NDUFA6 – NADH dehydrogenase (ubiquinone) 1 alpha subcomplex, 6, 14kDa, Equus caballus

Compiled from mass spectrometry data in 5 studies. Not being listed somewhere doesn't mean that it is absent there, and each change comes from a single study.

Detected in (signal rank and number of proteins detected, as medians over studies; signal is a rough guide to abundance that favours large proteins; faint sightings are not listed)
- right ventricle — rank 170 of 4600 (1 study)
- left atrium — rank 210 of 3100 (3 studies, 120 to 490)
- left ventricle — rank 300 of 3600 (2 studies, 160 to 440)
- right atrium — rank 360 of 3900 (2 studies, 160 to 570)
- sperm — rank 120 of 200 (1 study)
- superficial digital flexor tendon — rank 2100 of 4600 (1 study)
- common digital extensor tendon — rank 2100 of 3800 (1 study)
- deep digital flexor tendon — rank 2300 of 3900 (1 study)